Title: PF3D7_1352700 Intron-binding protein aquarius, putative in Plasmodium falciparum [Q8IDH3]

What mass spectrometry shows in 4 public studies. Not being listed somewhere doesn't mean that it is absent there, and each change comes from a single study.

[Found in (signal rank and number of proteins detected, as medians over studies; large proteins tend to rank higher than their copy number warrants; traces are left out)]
- gametocytes: rank 1100 of 4300 (1 study)
- cultured cells: rank 1400 of 3800 (2 studies, 1100 to 1800)
- asexual blood stage (Plasmodium falciparum with Homo sapiens): rank 1900 of 5900 (1 study)
- cultured cells (Plasmodium falciparum with Homo sapiens): rank 1600 of 2500 (1 study)